## Candida albicans YBN5 – Obg-like ATPase 1 [A0A1D8PDE8]

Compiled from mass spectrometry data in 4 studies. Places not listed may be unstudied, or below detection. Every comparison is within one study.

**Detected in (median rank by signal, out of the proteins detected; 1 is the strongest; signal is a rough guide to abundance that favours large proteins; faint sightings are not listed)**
  cultured cells [rank 160 of 3800 (2 studies, 120 to 200)]
  bone marrow-derived macrophages (Mus musculus with Candida albicans) [rank 630 of 9300 (1 study)]

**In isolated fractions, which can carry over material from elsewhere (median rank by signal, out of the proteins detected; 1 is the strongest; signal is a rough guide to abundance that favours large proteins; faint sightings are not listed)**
  cultured cells, mitochondria [rank 84 of 2000 (1 study)]